Bos taurus PDPR – Pyruvate dehydrogenase phosphatase regulatory subunit, mitochondrial

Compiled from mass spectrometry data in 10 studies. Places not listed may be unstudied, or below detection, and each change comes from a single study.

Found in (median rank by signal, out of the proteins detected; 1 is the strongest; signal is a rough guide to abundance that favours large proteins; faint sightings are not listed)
kidney | #1100 of 5200 (1 study)
sperm | #780 of 2100 (2 studies, 670 to 890)
arcuate nucleus | #1500 of 4300 (1 study)
anterior pituitary | #2200 of 3800 (1 study)
submandibular gland | #2100 of 3100 (1 study)
granulosa cells | #2700 of 4100 (1 study)
testis | #3000 of 4400 (1 study)
myoblasts | #3400 of 4800 (1 study)

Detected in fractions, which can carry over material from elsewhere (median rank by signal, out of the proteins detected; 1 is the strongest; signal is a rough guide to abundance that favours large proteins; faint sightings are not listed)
heart, mitochondria | #460 of 3500 (1 study)

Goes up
primary bovine myoblast lines derived from skeletal muscle and expanded in culture | conventional differentiation medium vs undifferentiated myoblasts in myoblast medium | 2.6-fold (n=2)